Canis lupus Uncharacterized protein (LOC477699)

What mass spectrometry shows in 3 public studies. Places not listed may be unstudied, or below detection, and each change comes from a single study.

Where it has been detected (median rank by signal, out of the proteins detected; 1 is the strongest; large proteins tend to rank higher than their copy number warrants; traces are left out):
* mammary tumor  no. 240 of 2000 (1 study)

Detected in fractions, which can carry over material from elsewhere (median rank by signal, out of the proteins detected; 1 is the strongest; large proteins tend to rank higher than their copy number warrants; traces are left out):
* blood serum, depleted of abundant proteins  no. 22 of 370 (1 study)
* cecum, mucus  no. 580 of 2700 (1 study)